HSD17B6 17-beta-hydroxysteroid dehydrogenase type 6 in Homo sapiens [O14756]

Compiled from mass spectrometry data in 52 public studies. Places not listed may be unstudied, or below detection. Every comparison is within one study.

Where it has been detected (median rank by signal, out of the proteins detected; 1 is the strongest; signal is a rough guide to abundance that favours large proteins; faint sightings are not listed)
hepatocytes | no. 140 of 3500 (7 studies, 94 to 430)
liver | no. 230 of 4700 (21 studies, middle half 150 to 310)
primary hepatocytes | no. 290 of 4900 (3 studies, 290 to 320)
hepatocyte spheroids | no. 270 of 3200 (3 studies, 110 to 300)
liver spheroids | no. 520 of 3700 (2 studies, 440 to 610)
HepaRG cells | no. 670 of 2200 (3 studies, 640 to 860)
metastatic pancreatic ductal adenocarcinoma tumor | no. 1400 of 7000 (1 study)
liver metastasis | no. 2200 of 7000 (1 study)
testis | no. 1800 of 3900 (2 studies, 1300 to 2300)
prostate tumor orthograft (Homo sapiens with Mus musculus) | no. 1800 of 3100 (1 study)
bile duct | no. 2300 of 4600 (1 study)
H441 cells | no. 3900 of 7600 (1 study)
THP-1 macrophages | no. 3500 of 5600 (1 study)
HFFF-TERT fibroblasts (Homo sapiens with Human betaherpesvirus 5) | no. 3800 of 6200 (1 study)
dermal fibroblasts | no. 3900 of 5700 (1 study)
lung | no. 5100 of 8800 (3 studies, 3500 to 5100)
NCI-H660 cells | no. 5300 of 9500 (1 study)
colorectal tumor | no. 6600 of 10000 (1 study)

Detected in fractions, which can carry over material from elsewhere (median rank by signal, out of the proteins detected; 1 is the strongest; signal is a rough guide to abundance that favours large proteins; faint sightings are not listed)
liver, microsomes | no. 40 of 3800 (1 study)
liver, RIPA-soluble fraction | no. 61 of 2200 (1 study)
liver, low-speed pellet | no. 90 of 3600 (1 study)

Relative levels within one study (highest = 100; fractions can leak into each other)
hepatocytes 100, Kupffer cells 3, hepatic stellate cells 1

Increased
hepatocellular carcinoma vs intrahepatic cholangiocarcinoma on normal liver, in fresh-frozen tumour tissue from patients with liver or bile duct cancers: 12-fold (n=6)
10 µM TCBPA vs DMSO (4 days), in in vitro differentiated human SGBS adipocytes: quantified only in TCBPA 10 µM 4d (n=4)
PMA-differentiated M0 macrophages vs undifferentiated THP-1 monocytes, in PMA-differentiated human THP-1 macrophages vs human THP-1 cells: quantified only in M0 (n=3)

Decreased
middle-dose deoxynivalenol vs DMSO vehicle, in differentiated human HepaRG hepatocyte-like cells: 1.7-fold (n=4)
high-dose deoxynivalenol vs DMSO vehicle, in differentiated human HepaRG hepatocyte-like cells: 3.8-fold (n=4)
hepatocellular carcinoma tumor vs adjacent non-tumor tissue, in liver tissue from patients with hepatocellular carcinoma: 4.6-fold (n=124)
hepatocellular carcinoma tumor vs matched adjacent non-tumor tissue, in liver tissue of hepatocellular carcinoma patients: 7.1-fold (n=8)
lymphocyte-rich hepatocellular carcinoma vs adjacent normal tissue, in formalin-fixed paraffin-embedded liver tissue from patients with hepatocellular carcinoma: 2.1-fold (n=13)
hepatocellular carcinoma tumor vs adjacent non-tumorous liver, in immune cell-depleted cell pellets (tumor, hepatocyte and stromal cells) from liver tissue of patients with hepatocellular carcinoma: 2.6-fold (n=29)
severe alcohol-related hepatitis vs healthy liver, in RIPA-soluble protein fraction of human liver tissue: 15-fold (n=11)
alcohol-related cirrhosis vs healthy liver, in RIPA-soluble protein fraction of human liver tissue: 2.5-fold (n=11)
severe alcohol-related hepatitis vs healthy liver, in RIPA-insoluble protein fraction of human liver tissue: 9.8-fold (n=11)
severe alcohol-related hepatitis vs alcohol-related cirrhosis, in RIPA-insoluble protein fraction of human liver tissue: 8-fold (n=11)
lung tumor vs normal tumor-adjacent tissue, in lung tissue of non-small cell lung cancer patients: 2.7-fold (n=25)
squamous cell carcinoma vs adenocarcinoma, in early-stage non-small cell lung cancer tumours: 1.5-fold (n=32)
large cell carcinoma vs adenocarcinoma, in early-stage non-small cell lung cancer tumours: 1.5-fold (n=22)
M2-like polarization (IL-4 + IL-13) vs M0 macrophages, in PMA-differentiated human THP-1 macrophages: 2.4-fold (n=3)

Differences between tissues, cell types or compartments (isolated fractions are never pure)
hepatic stellate cells vs hepatocytes, in Homo sapiens: 1100-fold lower (n=3)
liver sinusoidal endothelial cells vs hepatocytes, in Homo sapiens: quantified only in Hepatocytes (n=3)